**ATP synthase subunit gamma (ATP3), Candida albicans [A0A1D8PRY3]**

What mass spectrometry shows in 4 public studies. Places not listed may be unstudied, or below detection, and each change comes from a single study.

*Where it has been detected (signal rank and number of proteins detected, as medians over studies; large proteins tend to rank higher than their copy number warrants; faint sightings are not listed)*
  bone marrow-derived macrophages (Mus musculus with Candida albicans) | rank 760 of 9300 (1 study)
  cultured cells | rank 500 of 3800 (2 studies, 200 to 810)

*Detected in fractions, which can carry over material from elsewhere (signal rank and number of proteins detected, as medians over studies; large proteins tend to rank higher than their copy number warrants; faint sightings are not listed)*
  cultured cells, mitochondria | rank 28 of 2000 (1 study)

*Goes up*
  Spider medium vs YNB minimal medium — Candida albicans SC5314 cells — 1.7× (n=4)